# Sus scrofa akr (Aldo-keto reductase)

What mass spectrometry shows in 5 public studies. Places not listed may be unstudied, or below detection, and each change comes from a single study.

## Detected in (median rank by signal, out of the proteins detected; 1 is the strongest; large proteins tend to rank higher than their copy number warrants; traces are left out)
granulosa cells [#14 of 4300 (1 study)]
liver [#210 of 1900 (1 study)]
lung [#480 of 6100 (1 study)]
fermented sausage (Sus scrofa with Lactococcus lactis) [#1300 of 1900 (1 study)]

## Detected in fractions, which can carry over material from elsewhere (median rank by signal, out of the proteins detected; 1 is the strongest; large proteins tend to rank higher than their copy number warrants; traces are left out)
liver, microsomes [#290 of 1600 (1 study)]